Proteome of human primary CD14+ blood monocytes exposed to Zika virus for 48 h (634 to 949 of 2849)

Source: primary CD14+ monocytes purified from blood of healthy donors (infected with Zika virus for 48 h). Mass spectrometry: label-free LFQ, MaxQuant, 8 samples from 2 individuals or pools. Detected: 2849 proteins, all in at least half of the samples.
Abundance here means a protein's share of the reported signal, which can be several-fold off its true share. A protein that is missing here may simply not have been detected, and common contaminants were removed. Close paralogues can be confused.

634. TARDBP, TAR DNA-binding protein 43 [Q13148]	250 ppm
635. LRP1, Prolow-density lipoprotein receptor-related protein 1 [Q07954]	250 ppm
636. TMEM33, Transmembrane protein 33 [P57088]	250 ppm
637. BST1, ADP-ribosyl cyclase/cyclic ADP-ribose hydrolase 2 [Q10588]	250 ppm
638. SRSF7, Serine/arginine-rich splicing factor 7 [Q16629]	240 ppm
639. ARL6IP5, PRA1 family protein 3 [O75915]	240 ppm
640. LMNB2, Lamin-B2 [Q03252]	240 ppm
641. EIF3A, Eukaryotic translation initiation factor 3 subunit A [Q14152]	240 ppm
642. TNFAIP2, Tumor necrosis factor alpha-induced protein 2 [Q03169]	240 ppm
643. PSMC5, 26S proteasome regulatory subunit 8 [P62195]	240 ppm
644. TUBA4A, Tubulin alpha-4A chain [P68366]	240 ppm
645. TSN, Translin [Q15631]	240 ppm
646. SEC11A, Signal peptidase complex catalytic subunit SEC11A [P67812]	240 ppm
647. RAC1/RAC3, Ras-related C3 botulinum toxin substrate 1 [P63000]	240 ppm
648. SEPTIN2, Septin-2 [Q15019]	240 ppm
649. FABP5, Fatty acid-binding protein 5 [Q01469]	240 ppm
650. PSMB3, Proteasome subunit beta type-3 [P49720]	240 ppm
651. NDUFA9, NADH dehydrogenase [ubiquinone] 1 alpha subcomplex subunit 9, mitochondrial [Q16795]	240 ppm
652. SSB, Lupus La protein [P05455]	240 ppm
653. COPG2, Coatomer subunit gamma-2 [Q9UBF2]	240 ppm
654. RPS25, Small ribosomal subunit protein eS25 [P62851]	240 ppm
655. ELAVL1, ELAV-like protein 1 [Q15717]	240 ppm
656. VARS1, Valine--tRNA ligase [P26640]	240 ppm
657. NARS1, Asparagine--tRNA ligase, cytoplasmic [O43776]	240 ppm
658. MOGS, Mannosyl-oligosaccharide glucosidase [Q13724]	240 ppm
659. FLOT2, Flotillin-2 [Q14254]	240 ppm
660. DNM1L, Dynamin-1-like protein [O00429]	230 ppm
661. HSPA4, Heat shock 70 kDa protein 4 [P34932]	230 ppm
662. TXNDC5, Thioredoxin domain-containing protein 5 [Q8NBS9]	230 ppm
663. AP1M1, AP-1 complex subunit mu-1 [Q9BXS5]	230 ppm
664. IL16, Pro-interleukin-16 [Q14005]	230 ppm
665. PCK2, Phosphoenolpyruvate carboxykinase [GTP], mitochondrial [Q16822]	230 ppm
666. HYOU1, Hypoxia up-regulated protein 1 [Q9Y4L1]	230 ppm
667. TPP2, Tripeptidyl-peptidase 2 [P29144]	230 ppm
668. CPNE1, Copine-1 [Q99829]	230 ppm
669. LMF2, Lipase maturation factor 2 [Q9BU23]	230 ppm
670. ARHGAP45, Rho GTPase-activating protein 45 [Q92619]	230 ppm
671. AP1B1, AP-1 complex subunit beta-1 [Q10567]	230 ppm
672. COX5B, Cytochrome c oxidase subunit 5B, mitochondrial [P10606]	230 ppm
673. NAIP, Baculoviral IAP repeat-containing protein 1 [Q13075]	230 ppm
674. SERPINA1, Alpha-1-antitrypsin [P01009]	230 ppm
675. FARSB, Phenylalanine--tRNA ligase beta subunit [Q9NSD9]	230 ppm
676. EIF2S1, Eukaryotic translation initiation factor 2 subunit 1 [P05198]	230 ppm
677. TOM1, Target of Myb1 membrane trafficking protein [O60784]	230 ppm
678. SLC25A20, Mitochondrial carnitine/acylcarnitine carrier protein [O43772]	230 ppm
679. PSMC2, 26S proteasome regulatory subunit 7 [P35998]	230 ppm
680. GGH, Gamma-glutamyl hydrolase [Q92820]	230 ppm
681. EIF3D, Eukaryotic translation initiation factor 3 subunit D [O15371]	220 ppm
682. SULT1A4/SULT1A3, Sulfotransferase 1A4 [P0DMN0]	220 ppm
683. S100A10, Protein S100-A10 [P60903]	220 ppm
684. NAPRT, Nicotinate phosphoribosyltransferase [Q6XQN6]	220 ppm
685. RPS19, Small ribosomal subunit protein eS19 [P39019]	220 ppm
686. ATP5PD, ATP synthase peripheral stalk subunit d, mitochondrial [O75947]	220 ppm
687. PRDX4, Peroxiredoxin-4 [Q13162]	220 ppm
688. DPP3, Dipeptidyl peptidase 3 [Q9NY33]	220 ppm
689. RPS24, Small ribosomal subunit protein eS24 [P62847]	220 ppm
690. NDUFA10, NADH dehydrogenase [ubiquinone] 1 alpha subcomplex subunit 10, mitochondrial [O95299]	220 ppm
691. PSMC1, 26S proteasome regulatory subunit 4 [P62191]	220 ppm
692. MLEC, Malectin [Q14165]	220 ppm
693. SLC16A3, Monocarboxylate transporter 4 [O15427]	220 ppm
694. SURF4, Surfeit locus protein 4 [O15260]	220 ppm
695. TOP2B, DNA topoisomerase 2-beta [Q02880]	220 ppm
696. HVCN1, Voltage-gated hydrogen channel 1 [Q96D96]	220 ppm
697. NDUFS2, NADH dehydrogenase [ubiquinone] iron-sulfur protein 2, mitochondrial [O75306]	220 ppm
698. RPS6, Small ribosomal subunit protein eS6 [P62753]	220 ppm
699. UNC13D, Protein unc-13 homolog D [Q70J99]	220 ppm
700. DDX5, Probable ATP-dependent RNA helicase DDX5 [P17844]	220 ppm
701. AP2A1, AP-2 complex subunit alpha-1 [O95782]	220 ppm
702. MARS1, Methionine--tRNA ligase, cytoplasmic [P56192]	220 ppm
703. TARS1, Threonine--tRNA ligase 1, cytoplasmic [P26639]	220 ppm
704. NBEAL2, Neurobeachin-like protein 2 [Q6ZNJ1]	220 ppm
705. ARRB2, Beta-arrestin-2 [P32121]	210 ppm
706. CCDC158, Coiled-coil domain-containing protein 158 [Q5M9N0]	210 ppm
707. AGPS, Alkyldihydroxyacetonephosphate synthase, peroxisomal [O00116]	210 ppm
708. CDC37, Hsp90 co-chaperone Cdc37 [Q16543]	210 ppm
709. FLOT1, Flotillin-1 [O75955]	210 ppm
710. DDX6, Probable ATP-dependent RNA helicase DDX6 [P26196]	210 ppm
711. GCN1, Stalled ribosome sensor GCN1 [Q92616]	210 ppm
712. SNRPD3, Small nuclear ribonucleoprotein Sm D3 [P62318]	210 ppm
713. ATP1B3, Sodium/potassium-transporting ATPase subunit beta-3 [P54709]	210 ppm
714. GNB1, Guanine nucleotide-binding protein G(I)/G(S)/G(T) subunit beta-1 [P62873]	210 ppm
715. TAP1, Antigen peptide transporter 1 [Q03518]	210 ppm
716. GLIPR2, Golgi-associated plant pathogenesis-related protein 1 [Q9H4G4]	210 ppm
717. PSAP, Prosaposin [P07602]	210 ppm
718. BZW1, eIF5-mimic protein 2 [Q7L1Q6]	210 ppm
719. ATP5MG, ATP synthase F(0) complex subunit g, mitochondrial [O75964]	210 ppm
720. OTULINL, Inactive ubiquitin thioesterase OTULINL [Q9NUU6]	210 ppm
721. SH3BP1/BARGIN, SH3 domain-binding protein 1 [Q9Y3L3]	210 ppm
722. CYFIP1, Cytoplasmic FMR1-interacting protein 1 [Q7L576]	210 ppm
723. ACTR1A, Alpha-centractin [P61163]	210 ppm
724. PSMD8, 26S proteasome non-ATPase regulatory subunit 8 [P48556]	210 ppm
725. STOM, Stomatin [P27105]	210 ppm
726. MIF, Macrophage migration inhibitory factor [P14174]	210 ppm
727. PDPK1/PDPK2P, 3-phosphoinositide-dependent protein kinase 1 [O15530]	200 ppm
728. CORO1B, Coronin-1B [Q9BR76]	200 ppm
729. CPNE3, Copine-3 [O75131]	200 ppm
730. RPL35A, Large ribosomal subunit protein eL33 [P18077]	200 ppm
731. ALDOC, Fructose-bisphosphate aldolase C [P09972]	200 ppm
732. IARS2, Isoleucine--tRNA ligase, mitochondrial [Q9NSE4]	200 ppm
733. AP2B1, AP-2 complex subunit beta [P63010]	200 ppm
734. MAGOH/MAGOHB, Protein mago nashi homolog [P61326]	200 ppm
735. ITGAL, Integrin alpha-L [P20701]	200 ppm
736. PRKCB, Protein kinase C beta type [P05771]	200 ppm
737. NANS, N-acetylneuraminate-9-phosphate synthase [Q9NR45]	200 ppm
738. SLC25A6, ADP/ATP translocase 3 [P12236]	200 ppm
739. P4HA1, Prolyl 4-hydroxylase subunit alpha-1 [P13674]	200 ppm
740. U2AF2, Splicing factor U2AF 65 kDa subunit [P26368]	200 ppm
741. EIF3I, Eukaryotic translation initiation factor 3 subunit I [Q13347]	200 ppm
742. ATG7, Ubiquitin-like modifier-activating enzyme ATG7 [O95352]	200 ppm
743. TAPBP, Tapasin [O15533]	200 ppm
744. SNX2, Sorting nexin-2 [O60749]	200 ppm
745. RAB21, Ras-related protein Rab-21 [Q9UL25]	200 ppm
746. ERLIN2, Erlin-2 [O94905]	200 ppm
747. COX5A, Cytochrome c oxidase subunit 5A, mitochondrial [P20674]	200 ppm
748. SFXN3, Sideroflexin-3 [Q9BWM7]	200 ppm
749. SEC31A, Protein transport protein Sec31A [O94979]	200 ppm
750. TTLL12, Tubulin--tyrosine ligase-like protein 12 [Q14166]	190 ppm
751. HSD17B12, Very-long-chain 3-oxoacyl-CoA reductase [Q53GQ0]	190 ppm
752. PSMB4, Proteasome subunit beta type-4 [P28070]	190 ppm
753. TPT1, Translationally-controlled tumor protein [P13693]	190 ppm
754. IDH3A, Isocitrate dehydrogenase [NAD] subunit alpha, mitochondrial [P50213]	190 ppm
755. U2AF1, Splicing factor U2AF 35 kDa subunit [Q01081]	190 ppm
756. GRK2, Beta-adrenergic receptor kinase 1 [P25098]	190 ppm
757. PTPN1, Tyrosine-protein phosphatase non-receptor type 1 [P18031]	190 ppm
758. PPM1F, Protein phosphatase 1F [P49593]	190 ppm
759. MYDGF, Myeloid-derived growth factor [Q969H8]	190 ppm
760. PHGDH, D-3-phosphoglycerate dehydrogenase [O43175]	190 ppm
761. MX1, Interferon-induced GTP-binding protein Mx1 [P20591]	190 ppm
762. CTSH, Pro-cathepsin H [P09668]	190 ppm
763. RAP1B/RAP1BL, Ras-related protein Rap-1b [P61224]	190 ppm
764. PTPRE, Receptor-type tyrosine-protein phosphatase epsilon [P23469]	190 ppm
765. TMEM205, Transmembrane protein 205 [Q6UW68]	190 ppm
766. NOP56, Nucleolar protein 56 [O00567]	190 ppm
767. FUBP1, Far upstream element-binding protein 1 [Q96AE4]	190 ppm
768. ADGRE5, Adhesion G protein-coupled receptor E5 [P48960]	190 ppm
769. TMEM63A, Mechanosensitive cation channel TMEM63A [O94886]	180 ppm
770. OLA1, Obg-like ATPase 1 [Q9NTK5]	180 ppm
771. HM13, Signal peptide peptidase [Q8TCT9]	180 ppm
772. GARS1, Glycine--tRNA ligase [P41250]	180 ppm
773. SMC3, Structural maintenance of chromosomes protein 3 [Q9UQE7]	180 ppm
774. MAP2K1, Dual specificity mitogen-activated protein kinase kinase 1 [Q02750]	180 ppm
775. EIF3C/EIF3CL, Eukaryotic translation initiation factor 3 subunit C [Q99613]	180 ppm
776. RAB8B, Ras-related protein Rab-8B [Q92930]	180 ppm
777. PYGB, Glycogen phosphorylase, brain form [P11216]	180 ppm
778. RECQL, ATP-dependent DNA helicase Q1 [P46063]	180 ppm
779. DHRS7, Dehydrogenase/reductase SDR family member 7 [Q9Y394]	180 ppm
780. NUDT21, Cleavage and polyadenylation specificity factor subunit 5 [O43809]	180 ppm
781. TNPO1, Transportin-1 [Q92973]	180 ppm
782. NDUFV1, NADH dehydrogenase [ubiquinone] flavoprotein 1, mitochondrial [P49821]	180 ppm
783. SUCLA2, Succinate--CoA ligase [ADP-forming] subunit beta, mitochondrial [Q9P2R7]	180 ppm
784. HPRT1, Hypoxanthine-guanine phosphoribosyltransferase [P00492]	180 ppm
785. POTEE/POTEI/POTEF/…, POTE ankyrin domain family member E [Q6S8J3]	180 ppm
786. AZU1, Azurocidin [P20160]	180 ppm
787. PREP, Prolyl endopeptidase [P48147]	180 ppm
788. GNB2, Guanine nucleotide-binding protein G(I)/G(S)/G(T) subunit beta-2 [P62879]	180 ppm
789. PRDX2, Peroxiredoxin-2 [P32119]	180 ppm
790. EIF6, Eukaryotic translation initiation factor 6 [P56537]	180 ppm
791. AKR7A2, Aflatoxin B1 aldehyde reductase member 2 [O43488]	180 ppm
792. REEP5, Receptor expression-enhancing protein 5 [Q00765]	180 ppm
793. SNRPD2, Small nuclear ribonucleoprotein Sm D2 [P62316]	180 ppm
794. ADA2, Adenosine deaminase 2 [Q9NZK5]	180 ppm
795. PREX1, Phosphatidylinositol 3,4,5-trisphosphate-dependent Rac exchanger 1 protein [Q8TCU6]	180 ppm
796. SDHB, Succinate dehydrogenase [ubiquinone] iron-sulfur subunit, mitochondrial [P21912]	180 ppm
797. TST, Thiosulfate sulfurtransferase [Q16762]	180 ppm
798. ILK, Scaffold protein ILK [Q13418]	180 ppm
799. DNAJB11, DnaJ homolog subfamily B member 11 [Q9UBS4]	180 ppm
800. SNX6, Sorting nexin-6 [Q9UNH7]	170 ppm
801. LRRC59, Leucine-rich repeat-containing protein 59 [Q96AG4]	170 ppm
802. MYOF, Myoferlin [Q9NZM1]	170 ppm
803. PCMT1, Protein-L-isoaspartate(D-aspartate) O-methyltransferase [P22061]	170 ppm
804. PSMA7, Proteasome subunit alpha type-7 [O14818]	170 ppm
805. ADAR, Double-stranded RNA-specific adenosine deaminase [P55265]	170 ppm
806. HEXA, Beta-hexosaminidase subunit alpha [P06865]	170 ppm
807. GET3, ATPase GET3 [O43681]	170 ppm
808. CAB39, Calcium-binding protein 39 [Q9Y376]	170 ppm
809. BUB3, Mitotic checkpoint protein BUB3 [O43684]	170 ppm
810. ARHGEF2, Rho guanine nucleotide exchange factor 2 [Q92974]	170 ppm
811. SH3BGRL, Adapter SH3BGRL [O75368]	170 ppm
812. ABHD14B, Putative protein-lysine deacylase ABHD14B [Q96IU4]	170 ppm
813. PFKP, ATP-dependent 6-phosphofructokinase, platelet type [Q01813]	170 ppm
814. YWHAH, 14-3-3 protein eta [Q04917]	170 ppm
815. RTN1, Reticulon-1 [Q16799]	170 ppm
816. TMED7, Transmembrane emp24 domain-containing protein 7 [Q9Y3B3]	170 ppm
817. PDHA1, Pyruvate dehydrogenase E1 component subunit alpha, somatic form, mitochondrial [P08559]	170 ppm
818. RTCB, RNA-splicing ligase RtcB homolog [Q9Y3I0]	170 ppm
819. GALK1, Galactokinase [P51570]	170 ppm
820. IVD, Isovaleryl-CoA dehydrogenase, mitochondrial [P26440]	170 ppm
821. VPS13C, Intermembrane lipid transfer protein VPS13C [Q709C8]	170 ppm
822. SRPRA, Signal recognition particle receptor subunit alpha [P08240]	170 ppm
823. USP7, Ubiquitin carboxyl-terminal hydrolase 7 [Q93009]	170 ppm
824. NOP58, Nucleolar protein 58 [Q9Y2X3]	170 ppm
825. SET, Protein SET [Q01105]	170 ppm
826. VPS4B, Vacuolar protein sorting-associated protein 4B [O75351]	170 ppm
827. SLC25A1, Tricarboxylate transport protein, mitochondrial [P53007]	170 ppm
828. C1QBP, Complement component 1 Q subcomponent-binding protein, mitochondrial [Q07021]	160 ppm
829. PAICS, Bifunctional phosphoribosylaminoimidazole carboxylase/phosphoribosylaminoimidazole succinocarboxamide synthetase [P22234]	160 ppm
830. LARS1, Leucine--tRNA ligase, cytoplasmic [Q9P2J5]	160 ppm
831. NDUFS3, NADH dehydrogenase [ubiquinone] iron-sulfur protein 3, mitochondrial [O75489]	160 ppm
832. BCAP31, B-cell receptor-associated protein 31 [P51572]	160 ppm
833. STT3B, Dolichyl-diphosphooligosaccharide--protein glycosyltransferase subunit STT3B [Q8TCJ2]	160 ppm
834. STAT6, Signal transducer and activator of transcription 6 [P42226]	160 ppm
835. PDS5B, Sister chromatid cohesion protein PDS5 homolog B [Q9NTI5]	160 ppm
836. LPCAT2, Lysophosphatidylcholine acyltransferase 2 [Q7L5N7]	160 ppm
837. NME1, Nucleoside diphosphate kinase A [P15531]	160 ppm
838. PRMT1, Protein arginine N-methyltransferase 1 [Q99873]	160 ppm
839. CACYBP, Calcyclin-binding protein [Q9HB71]	160 ppm
840. FASN, Fatty acid synthase [P49327]	160 ppm
841. SUB1, Activated RNA polymerase II transcriptional coactivator p15 [P53999]	160 ppm
842. FEN1, Flap endonuclease 1 [P39748]	160 ppm
843. TOMM40, Mitochondrial import receptor subunit TOM40 homolog [O96008]	160 ppm
844. IARS1, Isoleucine--tRNA ligase, cytoplasmic [P41252]	160 ppm
845. NFKB1, Nuclear factor NF-kappa-B p105 subunit [P19838]	160 ppm
846. PLAUR, Urokinase plasminogen activator surface receptor [Q03405]	150 ppm
847. RPL34, Large ribosomal subunit protein eL34 [P49207]	150 ppm
848. ST13/ST13P4/ST13P5, Hsc70-interacting protein [P50502]	150 ppm
849. PSMB8, Proteasome subunit beta type-8 [P28062]	150 ppm
850. CSNK2A1/CSNK2A3, Casein kinase II subunit alpha [P68400]	150 ppm
851. SCCPDH, Saccharopine dehydrogenase-like oxidoreductase [Q8NBX0]	150 ppm
852. MYADM, Myeloid-associated differentiation marker [Q96S97]	150 ppm
853. SFXN1, Sideroflexin-1 [Q9H9B4]	150 ppm
854. WASHC4, WASH complex subunit 4 [Q2M389]	150 ppm
855. PSMB10, Proteasome subunit beta type-10 [P40306]	150 ppm
856. SUCLG1, Succinate--CoA ligase [ADP/GDP-forming] subunit alpha, mitochondrial [P53597]	150 ppm
857. ARL8B, ADP-ribosylation factor-like protein 8B [Q9NVJ2]	150 ppm
858. RAB3D, Ras-related protein Rab-3D [O95716]	150 ppm
859. SF3A3, Splicing factor 3A subunit 3 [Q12874]	150 ppm
860. IST1, IST1 homolog [P53990]	150 ppm
861. SNX5, Sorting nexin-5 [Q9Y5X3]	150 ppm
862. FUCA1, Tissue alpha-L-fucosidase [P04066]	150 ppm
863. NCEH1, Neutral cholesterol ester hydrolase 1 [Q6PIU2]	150 ppm
864. DKC1, H/ACA ribonucleoprotein complex subunit DKC1 [O60832]	150 ppm
865. KHDRBS1, KH domain-containing, RNA-binding, signal transduction-associated protein 1 [Q07666]	150 ppm
866. PARVG, Gamma-parvin [Q9HBI0]	150 ppm
867. RPL27A, Large ribosomal subunit protein uL15 [P46776]	150 ppm
868. STRAP, Serine-threonine kinase receptor-associated protein [Q9Y3F4]	150 ppm
869. ISG15, Ubiquitin-like protein ISG15 [P05161]	150 ppm
870. SARS1, Serine--tRNA ligase, cytoplasmic [P49591]	150 ppm
871. CBR1, Carbonyl reductase [NADPH] 1 [P16152]	150 ppm
872. CAD, Multifunctional protein CAD [P27708]	150 ppm
873. SEPTIN10, Septin-10 [Q9P0V9]	150 ppm
874. PTPA, Serine/threonine-protein phosphatase 2A activator [Q15257]	150 ppm
875. SCAMP2, Secretory carrier-associated membrane protein 2 [O15127]	150 ppm
876. M6PR, Cation-dependent mannose-6-phosphate receptor [P20645]	150 ppm
877. EEF1B2, Elongation factor 1-beta [P24534]	150 ppm
878. ARHGAP4, Rho GTPase-activating protein 4 [P98171]	150 ppm
879. SRC, Proto-oncogene tyrosine-protein kinase Src [P12931]	150 ppm
880. TRIM28, Transcription intermediary factor 1-beta [Q13263]	150 ppm
881. EIF3F, Eukaryotic translation initiation factor 3 subunit F [O00303]	150 ppm
882. IPO5, Importin-5 [O00410]	150 ppm
883. ARF6, ADP-ribosylation factor 6 [P62330]	150 ppm
884. RP2, Protein XRP2 [O75695]	150 ppm
885. FKBP5, Peptidyl-prolyl cis-trans isomerase FKBP5 [Q13451]	150 ppm
886. MTPN, Myotrophin [P58546]	150 ppm
887. MYO9B, Unconventional myosin-IXb [Q13459]	150 ppm
888. MT-CO1, Cytochrome c oxidase subunit 1 [P00395]	140 ppm
889. CTBP1, C-terminal-binding protein 1 [Q13363]	140 ppm
890. PDHB, Pyruvate dehydrogenase E1 component subunit beta, mitochondrial [P11177]	140 ppm
891. IDH3B, Isocitrate dehydrogenase [NAD] subunit beta, mitochondrial [O43837]	140 ppm
892. TES, Testin [Q9UGI8]	140 ppm
893. ESYT2, Extended synaptotagmin-2 [A0FGR8]	140 ppm
894. PAFAH1B1, Platelet-activating factor acetylhydrolase IB subunit beta [P43034]	140 ppm
895. STK10, Serine/threonine-protein kinase 10 [O94804]	140 ppm
896. CNN2, Calponin-2 [Q99439]	140 ppm
897. CYB5R1, NADH-cytochrome b5 reductase 1 [Q9UHQ9]	140 ppm
898. API5, Apoptosis inhibitor 5 [Q9BZZ5]	140 ppm
899. TM9SF3, Transmembrane 9 superfamily member 3 [Q9HD45]	140 ppm
900. ACSL4, Long-chain-fatty-acid--CoA ligase 4 [O60488]	140 ppm
901. NAGA, Alpha-N-acetylgalactosaminidase [P17050]	140 ppm
902. PLEKHO2, Pleckstrin homology domain-containing family O member 2 [Q8TD55]	140 ppm
903. SMCHD1, Structural maintenance of chromosomes flexible hinge domain-containing protein 1 [A6NHR9]	140 ppm
904. GBF1, Golgi-specific brefeldin A-resistance guanine nucleotide exchange factor 1 [Q92538]	140 ppm
905. STX4, Syntaxin-4 [Q12846]	140 ppm
906. SRP72, Signal recognition particle subunit SRP72 [O76094]	140 ppm
907. APEH, Acylamino-acid-releasing enzyme [P13798]	140 ppm
908. HDHD5, Haloacid dehalogenase-like hydrolase domain-containing 5 [Q9BXW7]	130 ppm
909. SF3A1, Splicing factor 3A subunit 1 [Q15459]	130 ppm
910. TAP2, Antigen peptide transporter 2 [Q03519]	130 ppm
911. UBA6, Ubiquitin-like modifier-activating enzyme 6 [A0AVT1]	130 ppm
912. SYNGR2, Synaptogyrin-2 [O43760]	130 ppm
913. CYCS, Cytochrome c [P99999]	130 ppm
914. GDI1, Rab GDP dissociation inhibitor alpha [P31150]	130 ppm
915. PCNA, Proliferating cell nuclear antigen [P12004]	130 ppm
916. PAK2, Serine/threonine-protein kinase PAK 2 [Q13177]	130 ppm
917. AP3M1, AP-3 complex subunit mu-1 [Q9Y2T2]	130 ppm
918. PRCP, Lysosomal Pro-X carboxypeptidase [P42785]	130 ppm
919. SSR1, Translocon-associated protein subunit alpha [P43307]	130 ppm
920. ALYREF, THO complex subunit 4 [Q86V81]	130 ppm
921. RPL35, Large ribosomal subunit protein uL29 [P42766]	130 ppm
922. MAGT1, Dolichyl-diphosphooligosaccharide--protein glycosyltransferase subunit MAGT1 [Q9H0U3]	130 ppm
923. ARF5, ADP-ribosylation factor 5 [P84085]	130 ppm
924. ALDH3A2, Aldehyde dehydrogenase family 3 member A2 [P51648]	130 ppm
925. TMED2, Transmembrane emp24 domain-containing protein 2 [Q15363]	130 ppm
926. CNPY3, Protein canopy homolog 3 [Q9BT09]	130 ppm
927. TKFC, Triokinase/FMN cyclase [Q3LXA3]	130 ppm
928. PLCG2, 1-phosphatidylinositol 4,5-bisphosphate phosphodiesterase gamma-2 [P16885]	130 ppm
929. EIF4H, Eukaryotic translation initiation factor 4H [Q15056]	130 ppm
930. NXF1, Nuclear RNA export factor 1 [Q9UBU9]	130 ppm
931. TLR8, Toll-like receptor 8 [Q9NR97]	130 ppm
932. UBE2L3/UBE2L5, Ubiquitin-conjugating enzyme E2 L3 [P68036]	130 ppm
933. NCBP1, Nuclear cap-binding protein subunit 1 [Q09161]	130 ppm
934. TOR4A, Torsin-4A [Q9NXH8]	130 ppm
935. ACAA1, 3-ketoacyl-CoA thiolase, peroxisomal [P09110]	130 ppm
936. ALDH16A1, Aldehyde dehydrogenase family 16 member A1 [Q8IZ83]	130 ppm
937. ADSL, Adenylosuccinate lyase [P30566]	130 ppm
938. LONP1, Lon protease homolog, mitochondrial [P36776]	130 ppm
939. TMOD3, Tropomodulin-3 [Q9NYL9]	130 ppm
940. PPP1R7, Protein phosphatase 1 regulatory subunit 7 [Q15435]	130 ppm
941. CLIC4, Chloride intracellular channel protein 4 [Q9Y696]	130 ppm
942. IMPDH1, Inosine-5'-monophosphate dehydrogenase 1 [P20839]	130 ppm
943. SEC24C, Protein transport protein Sec24C [P53992]	130 ppm
944. ALDH3B1, Aldehyde dehydrogenase family 3 member B1 [P43353]	130 ppm
945. SAMM50, Sorting and assembly machinery component 50 homolog [Q9Y512]	130 ppm
946. GYS1, Glycogen [starch] synthase, muscle [P13807]	130 ppm
947. NUP155, Nuclear pore complex protein Nup155 [O75694]	130 ppm
948. DDT/DDTL, D-dopachrome decarboxylase [P30046]	130 ppm
949. PEPD, Xaa-Pro dipeptidase [P12955]	130 ppm